Effect of deleting the PU.1 acidic domain on its proximity partners in human CTV-1 cells (BioID)

PU.1 is a master transcription factor of blood cell development that can open closed chromatin. To map which part of the protein recruits partners, PU.1 lacking its N-terminal acidic domain and full-length PU.1 were each fused to the promiscuous biotin ligase BirA* and expressed from transfected mRNA in CTV-1 leukemia cells, which lack endogenous PU.1. The proteins biotinylated by each bait were captured on streptavidin and compared directly.

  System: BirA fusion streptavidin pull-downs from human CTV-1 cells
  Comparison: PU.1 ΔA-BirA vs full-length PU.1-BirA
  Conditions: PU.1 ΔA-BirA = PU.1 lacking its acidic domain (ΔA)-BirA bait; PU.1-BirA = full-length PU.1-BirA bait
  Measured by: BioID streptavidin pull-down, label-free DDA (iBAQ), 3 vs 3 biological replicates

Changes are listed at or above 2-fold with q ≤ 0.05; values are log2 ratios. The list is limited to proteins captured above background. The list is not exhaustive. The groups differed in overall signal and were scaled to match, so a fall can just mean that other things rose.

Of 2205 proteins tested, none was higher and 15 lower in “PU.1 ΔA-BirA” than in “PU.1-BirA”.

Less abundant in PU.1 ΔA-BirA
ARID1A (AT-rich interactive domain-containing protein 1A): -3.4, q=0.004; ARID1B (AT-rich interactive domain-containing protein 1B): -3.3, q=0.004; SMARCE1 (SWI/SNF-related matrix-associated actin-dependent regulator of chromatin subfamily E member 1): -2.9, q=0.03; DPF2 (Zinc finger protein ubi-d4): -2.6, q=0.03; ARID2 (AT-rich interactive domain-containing protein 2): -2.6, q=0.006; DPF3 (Zinc finger protein DPF3): -2.6, q=0.005; KMT2D (Histone-lysine N-methyltransferase 2D): -2.5, q=0.03; TRIM24 (Transcription intermediary factor 1-alpha): -2.2, q=0.03; ARID5B (AT-rich interactive domain-containing protein 5B): -2.1, q=0.03; SMARCC1 (SWI/SNF complex subunit SMARCC1): -2.1, q=0.009; SMARCA4 (SWI/SNF-related matrix-associated actin-dependent regulator of chromatin subfamily A member 4): -2.0, q=0.03; SMARCD2 (SWI/SNF-related matrix-associated actin-dependent regulator of chromatin subfamily D member 2): -2.0, q=0.03; BRD7 (Bromodomain-containing protein 7): -1.8, q=0.03; SMARCA2 (SWI/SNF-related matrix-associated actin-dependent regulator of chromatin subfamily A member 2): -1.7, q=0.03; PBRM1 (Protein polybromo-1): -1.6, q=0.03.

The proteins less enriched with the mutant are almost all SWI/SNF remodeler subunits: the ATPases SMARCA4 and SMARCA2, core subunits SMARCC1, SMARCE1 and SMARCD2, BAF-specific ARID1A, ARID1B, DPF2 and DPF3, and PBAF-specific ARID2, PBRM1 and BRD7. This points to the acidic domain as the region that places PU.1 near SWI/SNF complexes.